**POLR2J – RNA polymerase II subunit J in Chlorocebus sabaeus [A0A0D9RZS3]**

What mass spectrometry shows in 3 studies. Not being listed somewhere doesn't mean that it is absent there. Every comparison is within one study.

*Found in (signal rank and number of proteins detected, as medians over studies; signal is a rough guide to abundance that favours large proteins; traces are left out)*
- Vero E6 cells | rank 2600 of 5100 (2 studies, 1500 to 3700)
- Vero E6 cells (Chlorocebus sabaeus with Severe acute respiratory syndrome coronavirus 2) | rank 2900 of 5200 (2 studies, 2300 to 3500)
- COS-7 cells | rank 5200 of 7900 (1 study)